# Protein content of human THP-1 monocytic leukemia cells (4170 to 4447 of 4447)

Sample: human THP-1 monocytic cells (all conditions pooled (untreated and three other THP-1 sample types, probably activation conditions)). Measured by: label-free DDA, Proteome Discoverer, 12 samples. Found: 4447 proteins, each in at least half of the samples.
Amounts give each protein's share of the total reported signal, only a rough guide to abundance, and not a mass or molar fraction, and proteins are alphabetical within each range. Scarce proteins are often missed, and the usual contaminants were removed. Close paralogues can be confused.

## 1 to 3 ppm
ATP-binding cassette sub-family F member 3 (ABCF3) [Q9NUQ8]; Activator of basal transcription 1 (ABT1) [Q9ULW3]; Adenosine deaminase (ADA) [P00813]; AFG1-like ATPase (AFG1L) [Q8WV93]; GDP-Man:Man(3)GlcNAc(2)-PP-Dol alpha-1,2-mannosyltransferase (ALG11) [Q2TAA5]; Anaphase-promoting complex subunit 1 (ANAPC1) [Q9H1A4]; Serine/threonine-protein phosphatase 6 regulatory ankyrin repeat subunit A (ANKRD28) [O15084]; AP-4 complex subunit epsilon-1 (AP4E1) [Q9UPM8]; V-type proton ATPase 116 kDa subunit a 2 (ATP6V0A2) [Q9Y487]; Branched-chain alpha-ketoacid dehydrogenase kinase (BCKDK) [O14874]; Biogenesis of lysosome-related organelles complex 1 subunit 4 (BLOC1S4) [Q9NUP1]; Bridge-like lipid transfer protein family member 3A (BLTP3A) [Q6BDS2]; 18S rRNA (guanine-N(7))-methyltransferase (BUD23) [O43709]; UPF0449 protein C19orf25 (C19orf25) [Q9UFG5]; UPF0488 protein C8orf33 (C8orf33) [Q9H7E9]; Calcium-binding and coiled-coil domain-containing protein 2 (CALCOCO2) [Q13137]; Caspase-6 (CASP6) [P55212]; Cytosolic arginine sensor for mTORC1 subunit 1 (CASTOR1) [Q8WTX7]; Cytosolic arginine sensor for mTORC1 subunit 2 (CASTOR2) [A6NHX0]; Mitochondrial potassium channel (CCDC51) [Q96ER9]; Cyclin-dependent kinase 4 (CDK4) [P11802]; Cyclin-dependent kinase 7 (CDK7) [P50613]; Mitochondrial intermembrane space import and assembly protein 40 (CHCHD4) [Q8N4Q1].
CLIP-associating protein 1 (CLASP1) [Q7Z460]; Conserved oligomeric Golgi complex subunit 3 (COG3) [Q96JB2]; Ceramide-1-phosphate transfer protein (CPTP) [Q5TA50]; Protein CUSTOS (CUSTOS) [Q96C57]; Death domain-associated protein 6 (DAXX) [Q9UER7]; DDB1- and CUL4-associated factor 13 (DCAF13) [Q9NV06]; DENN domain-containing protein 1C (DENND1C) [Q8IV53]; Pre-mRNA-splicing factor ATP-dependent RNA helicase DHX16 (DHX16) [O60231]; Probable ATP-dependent RNA helicase DHX37 (DHX37) [Q8IY37]; Deoxyribonuclease-1-like 1 (DNASE1L1) [P49184]; Deoxynucleotidyltransferase terminal-interacting protein 2 (DNTTIP2) [Q5QJE6]; Dolichyldiphosphatase 1 (DOLPP1) [Q86YN1]; Protein DPCD (DPCD) [Q9BVM2]; Sister chromatid cohesion protein DCC1 (DSCC1) [Q9BVC3]; Dual specificity tyrosine-phosphorylation-regulated kinase 1A (DYRK1A) [Q13627]; Histone-lysine N-methyltransferase EHMT2 (EHMT2) [Q96KQ7]; Elongator complex protein 2 (ELP2) [Q6IA86]; Elongator complex protein 5 (ELP5) [Q8TE02]; Epithelial-stromal interaction protein 1 (EPSTI1) [Q96J88]; 3'-5' exoribonuclease 1 (ERI1) [Q8IV48]; ESF1 homolog (ESF1) [Q9H501]; 40-kDa huntingtin-associated protein (F8A1) [P23610]; Extracellular serine/threonine protein kinase FAM20C (FAM20C) [Q8IXL6].
rRNA-processing protein FCF1 homolog (FCF1) [Q9Y324]; F-BAR and double SH3 domains protein 1 (FCHSD1) [Q86WN1]; Four and a half LIM domains protein 1 (FHL1) [Q13642]; Protein furry homolog (FRY) [Q5TBA9]; Gamma-aminobutyric acid receptor-associated protein (GABARAP) [O95166]; N-acetylgalactosaminyltransferase 7 (GALNT7) [Q86SF2]; Glutamyl-tRNA(Gln) amidotransferase subunit B, mitochondrial (GATB) [O75879]; Glycosyltransferase 8 domain-containing protein 1 (GLT8D1) [Q68CQ7]; Guanine nucleotide-binding protein G(i) subunit alpha-1 (GNAI1) [P63096]; G-patch domain and KOW motifs-containing protein (GPKOW) [Q92917]; Eukaryotic peptide chain release factor GTP-binding subunit ERF3B (GSPT2) [Q8IYD1]; General transcription factor 3C polypeptide 4 (GTF3C4) [Q9UKN8]; HAUS augmin-like complex subunit 4 (HAUS4) [Q9H6D7]; HEAT repeat-containing protein 5B (HEATR5B) [Q9P2D3]; E3 ISG15--protein ligase HERC5 (HERC5) [Q9UII4]; Probable E3 ubiquitin-protein ligase HERC6 (HERC6) [Q8IVU3]; Huntingtin-interacting protein 1-related protein (HIP1R) [O75146]; Heat shock factor protein 1 (HSF1) [Q00613]; Heat shock-related 70 kDa protein 2 (HSPA2) [P54652]; Heat shock 70 kDa protein 4L (HSPA4L) [O95757]; Indoleamine 2,3-dioxygenase 1 (IDO1) [P14902]; Interleukin-1 receptor antagonist protein (IL1RN) [P18510]; INO80 complex subunit E (INO80E) [Q8NBZ0].
Integrator complex subunit 1 (INTS1) [Q8N201]; Integrator complex subunit 2 (INTS2) [Q9H0H0]; Integrator complex subunit 9 (INTS9) [Q9NV88]; Importin-13 (IPO13) [O94829]; Interferon regulatory factor 2-binding protein 1 (IRF2BP1) [Q8IU81]; Integrin beta-5 (ITGB5) [P18084]; E3 ubiquitin-protein ligase KCMF1 (KCMF1) [Q9P0J7]; Protein KHNYN (KHNYN) [O15037]; Kinesin light chain 2 (KLC2) [Q9H0B6]; GTPase KRas (KRAS) [P01116]; Protein KTI12 homolog (KTI12) [Q96EK9]; L-2-hydroxyglutarate dehydrogenase, mitochondrial (L2HGDH) [Q9H9P8]; tRNA wybutosine-synthesizing protein 4 (LCMT2) [O60294]; LIM domain kinase 1 (LIMK1) [P53667]; Lipase maturation factor 2 (LMF2) [Q9BU23]; Leucine-rich repeat-containing protein 25 (LRRC25) [Q8N386]; Leucine-rich repeat flightless-interacting protein 2 (LRRFIP2) [Q9Y608]; E3 ubiquitin-protein ligase listerin (LTN1) [O94822]; MAP kinase-activated protein kinase 3 (MAPKAPK3) [Q16644]; Myoglobin (MB) [P02144]; Methyl-CpG-binding domain protein 2 (MBD2) [Q9UBB5]; Methylmalonyl-CoA epimerase, mitochondrial (MCEE) [Q96PE7]; Mediator of RNA polymerase II transcription subunit 8 (MED8) [Q96G25].
Protein-L-histidine N-pros-methyltransferase (METTL9) [Q9H1A3]; E3 ubiquitin-protein ligase MIB2 (MIB2) [Q96AX9]; Mitotic deacetylase-associated SANT domain protein (MIDEAS) [Q6PJG2]; Mixed lineage kinase domain-like protein (MLKL) [Q8NB16]; ER membrane protein complex subunit 5 (MMGT1) [Q8N4V1]; ATPase MORC2 (MORC2) [Q9Y6X9]; rRNA methyltransferase 2, mitochondrial (MRM2) [Q9UI43]; Small ribosomal subunit protein mS33 (MRPS33) [Q9Y291]; Mitochondrial fission regulator 1-like (MTFR1L) [Q9H019]; Translation initiation factor IF-3, mitochondrial (MTIF3) [Q9H2K0]; Methionine synthase (MTR) [Q99707]; Multivesicular body subunit 12A (MVB12A) [Q96EY5]; Unconventional myosin-Va (MYO5A) [Q9Y4I1]; N-alpha-acetyltransferase 35, NatC auxiliary subunit (NAA35) [Q5VZE5]; Condensin-2 complex subunit D3 (NCAPD3) [P42695]; Nuclear cap-binding protein subunit 3 (NCBP3) [Q53F19]; Neuronal calcium sensor 1 (NCS1) [P62166]; NADH dehydrogenase [ubiquinone] 1 beta subcomplex subunit 7 (NDUFB7) [P17568]; Nucleoside diphosphate kinase homolog 7 (NME7) [Q9Y5B8]; H/ACA ribonucleoprotein complex subunit 3 (NOP10) [Q9NPE3]; Non-structural maintenance of chromosomes element 1 homolog (NSMCE1) [Q8WV22]; Non-structural maintenance of chromosomes element 3 homolog (NSMCE3) [Q96MG7]; ORM1-like protein 2 (ORMDL2) [Q53FV1].
PAN2-PAN3 deadenylation complex subunit PAN3 (PAN3) [Q58A45]; Myomegalin (PDE4DIP) [Q5VU43]; p53 and DNA damage-regulated protein 1 (PDRG1) [Q9NUG6]; PHD finger protein 10 (PHF10) [Q8WUB8]; 5-phosphohydroxy-L-lysine phospho-lyase (PHYKPL) [Q8IUZ5]; Phosphatidylinositol 4,5-bisphosphate 3-kinase catalytic subunit gamma isoform (PIK3CG) [P48736]; 1-phosphatidylinositol 4,5-bisphosphate phosphodiesterase gamma-1 (PLCG1) [P19174]; Mismatch repair endonuclease PMS2 (PMS2) [P54278]; DNA-directed RNA polymerase I subunit RPA2 (POLR1B) [Q9H9Y6]; Putative beta-actin-like protein 3 (POTEKP) [Q9BYX7]; Liprin-alpha-1 (PPFIA1) [Q13136]; Protein phosphatase 1 regulatory subunit 3D (PPP1R3D) [O95685]; Serine/threonine-protein phosphatase 2A 55 kDa regulatory subunit B delta isoform (PPP2R2D) [Q66LE6]; Serine/threonine-protein phosphatase 4 regulatory subunit 3B (PPP4R3B) [Q5MIZ7]; 5'-AMP-activated protein kinase subunit beta-2 (PRKAB2) [O43741]; Proline-serine-threonine phosphatase-interacting protein 2 (PSTPIP2) [Q9H939]; Protein tyrosine phosphatase type IVA 1 (PTP4A1) [Q93096]; PX domain-containing protein 1 (PXDC1) [Q5TGL8]; Paxillin (PXN) [P49023]; Pyrroline-5-carboxylate reductase 1, mitochondrial (PYCR1) [P32322]; Sulfhydryl oxidase 2 (QSOX2) [Q6ZRP7]; Ras-related protein Rab-12 (RAB12) [Q6IQ22]; Rab-like protein 3 (RABL3) [Q5HYI8].
Ras-related protein Rap-2c (RAP2C) [Q9Y3L5]; Ras association domain-containing protein 4 (RASSF4) [Q9H2L5]; E3 ubiquitin-protein ligase RBBP6 (RBBP6) [Q7Z6E9]; RCC1-like G exchanging factor-like protein (RCC1L) [Q96I51]; Reticulocalbin-2 (RCN2) [Q14257]; E3 ubiquitin-protein transferase RMND5A (RMND5A) [Q9H871]; Rho-related GTP-binding protein RhoE (RND3) [P61587]; Ribonucleoside-diphosphate reductase subunit M2 B (RRM2B) [Q7LG56]; Receptor-transporting protein 4 (RTP4) [Q96DX8]; Protein SCAF11 (SCAF11) [Q99590]; Protein transport protein Sec23A (SEC23A) [Q15436]; Sialoadhesin (SIGLEC1) [Q9BZZ2]; NAD-dependent protein deacetylase sirtuin-3, mitochondrial (SIRT3) [Q9NTG7]; Solute carrier family 25 member 36 (SLC25A36) [Q96CQ1]; Solute carrier family 35 member E1 (SLC35E1) [Q96K37]; Small acidic protein (SMAP) [O00193]; SWI/SNF-related matrix-associated actin-dependent regulator of chromatin subfamily A containing DEAD/H box 1 (SMARCAD1) [Q9H4L7]; Small nuclear ribonucleoprotein-associated protein N (SNRPN) [P63162]; Kinetochore protein Spc24 (SPC24) [Q8NBT2]; Spectrin beta chain, non-erythrocytic 1 (SPTBN1) [Q01082]; Serine palmitoyltransferase 2 (SPTLC2) [O15270]; Cohesin subunit SA-1 (STAG1) [Q8WVM7]; Double-stranded RNA-binding protein Staufen homolog 2 (STAU2) [Q9NUL3].
STE20-related kinase adapter protein alpha (STRADA) [Q7RTN6]; Striatin-3 (STRN3) [Q13033]; Syntaxin-10 (STX10) [O60499]; Synapse-associated protein 1 (SYAP1) [Q96A49]; TGF-beta-activated kinase 1 and MAP3K7-binding protein 2 (TAB2) [Q9NYJ8]; Transforming acidic coiled-coil-containing protein 2 (TACC2) [O95359]; Transcription initiation factor TFIID subunit 2 (TAF2) [Q6P1X5]; TRAF family member-associated NF-kappa-B activator (TANK) [Q92844]; Serine/threonine-protein kinase TAO1 (TAOK1) [Q7L7X3]; Tapasin-related protein (TAPBPL) [Q9BX59]; Transmembrane anterior posterior transformation protein 1 homolog (TAPT1) [Q6NXT6]; TBC1 domain family member 22B (TBC1D22B) [Q9NU19]; TATA-box-binding protein (TBP) [P20226]; TATA box-binding protein-like 1 (TBPL1) [P62380]; Fructose-2,6-bisphosphatase TIGAR (TIGAR) [Q9NQ88]; Tight junction protein 2 (TJP2) [Q9UDY2]; Transducin-like enhancer protein 3 (TLE3) [Q04726]; Transmembrane protein 120A (TMEM120A) [Q9BXJ8]; Transmembrane protein 14C (TMEM14C) [Q9P0S9]; Transmembrane protein 35B (TMEM35B) [Q8NCS4]; Transmembrane protein 41A (TMEM41A) [Q96HV5]; Transmembrane protein with metallophosphoesterase domain (TMPPE) [Q6ZT21]; Trafficking protein particle complex subunit 9 (TRAPPC9) [Q96Q05].
Tripartite motif-containing protein 26 (TRIM26) [Q12899]; Tripartite motif-containing protein 59 (TRIM59) [Q8IWR1]; Tetratricopeptide repeat protein 4 (TTC4) [O95801]; Tubulin alpha chain-like 3 (TUBAL3) [A6NHL2]; Ubiquitin-conjugating enzyme E2 G1 (UBE2G1) [P62253]; Upstream-binding protein 1 (UBP1) [Q9NZI7]; Ubiquilin-4 (UBQLN4) [Q9NRR5]; Serine/threonine-protein kinase ULK3 (ULK3) [Q6PHR2]; RING finger protein unkempt homolog (UNK) [Q9C0B0]; Uronyl 2-sulfotransferase (UST) [Q9Y2C2]; U3 small nucleolar RNA-associated protein 14 homolog A (UTP14A) [Q9BVJ6]; von Hippel-Lindau disease tumor suppressor (VHL) [P40337]; WD repeat-containing protein 13 (WDR13) [Q9H1Z4]; WD repeat-containing protein 74 (WDR74) [Q6RFH5]; Y-box-binding protein 3 (YBX3) [P16989]; Tyrosine-protein kinase Yes (YES1) [P07947]; Zinc finger MYM-type protein 3 (ZMYM3) [Q14202]; Zinc finger protein 384 (ZNF384) [Q8TF68]; Zinc finger protein 787 (ZNF787) [Q6DD87]; Zinc finger protein 800 (ZNF800) [Q2TB10].

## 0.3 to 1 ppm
ATPase family gene 2 protein homolog A (AFG2A) [Q8NB90]; Arf-GAP with GTPase, ANK repeat and PH domain-containing protein 3 (AGAP3) [Q96P47]; Aryl hydrocarbon receptor nuclear translocator (ARNT) [P27540]; ATP synthase mitochondrial F1 complex assembly factor 1 (ATPAF1) [Q5TC12]; Aurora kinase A (AURKA) [O14965]; BAG family molecular chaperone regulator 5 (BAG5) [Q9UL15]; BRCA1-associated protein (BRAP) [Q7Z569]; Splicing factor C9orf78 (C9orf78) [Q9NZ63]; Calcium/calmodulin-dependent protein kinase type II subunit beta (CAMK2B) [Q13554]; Coiled-coil domain-containing protein 50 (CCDC50) [Q8IVM0]; Cyclin-dependent kinase 16 (CDK16) [Q00536]; Chondroitin sulfate glucuronyltransferase (CHPF2) [Q9P2E5]; Protein canopy homolog 4 (CNPY4) [Q8N129]; ATP-dependent RNA helicase DDX51 (DDX51) [Q8N8A6]; eIF-2-alpha kinase GCN2 (EIF2AK4) [Q9P2K8]; Eukaryotic translation initiation factor 4 gamma 3 (EIF4G3) [O43432]; F-box only protein 3 (FBXO3) [Q9UK99]; F-box only protein 44 (FBXO44) [Q9H4M3]; Fucose-1-phosphate guanylyltransferase (FPGT) [O14772]; Fucose mutarotase (FUOM) [A2VDF0]; Guanine nucleotide-binding protein subunit alpha-12 (GNA12) [Q03113]; Nucleolar GTP-binding protein 2 (GNL2) [Q13823]; Golgin subfamily A member 8Q (GOLGA8Q) [H3BV12]; General transcription factor IIH subunit 2 (GTF2H2) [Q13888]; Histone deacetylase 4 (HDAC4) [P56524]; Interleukin-17 receptor A (IL17RA) [Q96F46].
Interleukin-1 receptor-associated kinase 1 (IRAK1) [P51617]; Iron-sulfur cluster assembly enzyme ISCU (ISCU) [Q9H1K1]; Tyrosine-protein kinase JAK2 (JAK2) [O60674]; Transcription factor JunB (JUNB) [P17275]; La-related protein 1B (LARP1B) [Q659C4]; Cell growth-regulating nucleolar protein (LYAR) [Q9NX58]; Mitogen-activated protein kinase 12 (MAPK12) [P53778]; Target of rapamycin complex subunit LST8 (MLST8) [Q9BVC4]; Mitochondrial pyruvate carrier 1 (MPC1) [Q9Y5U8]; E3 ubiquitin-protein ligase MYCBP2 (MYCBP2) [O75592]; Myosin light chain 6B (MYL6B) [P14649]; NADPH-dependent diflavin oxidoreductase 1 (NDOR1) [Q9UHB4]; NACHT, LRR and PYD domains-containing protein 3 (NLRP3) [Q96P20]; Phenazine biosynthesis-like domain-containing protein (PBLD) [P30039]; PH domain leucine-rich repeat-containing protein phosphatase 1 (PHLPP1) [O60346]; DNA polymerase subunit gamma-1 (POLG) [P54098]; PRA1 family protein 2 (PRAF2) [O60831]; Protein PRRC2C (PRRC2C) [Q9Y520]; Rab GTPase-activating protein 1 (RABGAP1) [Q9Y3P9]; E3 ubiquitin-protein ligase RNF14 (RNF14) [Q9UBS8]; E3 ubiquitin ligase RNF157 (RNF157) [Q96PX1]; Septin-8 (SEPTIN8) [Q92599]; Serpin B9 (SERPINB9) [P50453]; Sestrin-1 (SESN1) [Q9Y6P5]; ADP/ATP translocase 1 (SLC25A4) [P12235]; Sorting nexin-33 (SNX33) [Q8WV41].
Sperm-associated antigen 7 (SPAG7) [O75391]; SRSF protein kinase 1 (SRPK1) [Q96SB4]; Starch-binding domain-containing protein 1 (STBD1) [O95210]; Spermatid perinuclear RNA-binding protein (STRBP) [Q96SI9]; SUN domain-containing protein 1 (SUN1) [O94901]; tRNA (32-2'-O)-methyltransferase regulator THADA (THADA) [Q6YHU6]; Transcription intermediary factor 1-alpha (TRIM24) [O15164]; tRNA wybutosine-synthesizing protein 5 (TYW5) [A2RUC4]; Upstream stimulatory factor 1 (USF1) [P22415]; Protein UXT (UXT) [Q9UBK9]; Vacuolar ATPase assembly protein VMA22 (VMA22) [Q96NT0]; Intermembrane lipid transfer protein VPS13C (VPS13C) [Q709C8]; WD repeat and FYVE domain-containing protein 2 (WDFY2) [Q96P53]; YLP motif-containing protein 1 (YLPM1) [P49750].

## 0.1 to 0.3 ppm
V-type proton ATPase subunit C 2 (ATP6V1C2) [Q8NEY4]; COX assembly mitochondrial protein homolog (CMC1) [Q7Z7K0]; F-box only protein 38 (FBXO38) [Q6PIJ6]; Protein phosphatase 1 regulatory subunit 12C (PPP1R12C) [Q9BZL4]; cAMP-dependent protein kinase type II-beta regulatory subunit (PRKAR2B) [P31323]; Protein arginine N-methyltransferase 6 (PRMT6) [Q96LA8]; Rab11 family-interacting protein 5 (RAB11FIP5) [Q9BXF6]; RNA binding motif protein, X-linked-like-1 (RBMXL1) [Q96E39].